NP_001182266.1 – peptidyl-prolyl cis-trans isomerase FKBP4 in Sus scrofa

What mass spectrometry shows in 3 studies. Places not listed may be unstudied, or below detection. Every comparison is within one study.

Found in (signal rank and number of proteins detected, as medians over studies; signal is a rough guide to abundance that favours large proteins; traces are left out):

  muscle satellite cells | no. 700 of 2700 (1 study)
  heart | no. 640 of 1700 (1 study)
  skeletal muscle | no. 720 of 1400 (1 study)
  skeletal muscle (thigh) | no. 1000 of 1700 (1 study)
  skeletal muscle (upper arm) | no. 1100 of 1600 (1 study)

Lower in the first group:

  satellite cells isolated from skeletal muscle of 3-day-old pigs and expanded in culture; differentiated vs proliferating, DMD: 1.7-fold (n=4)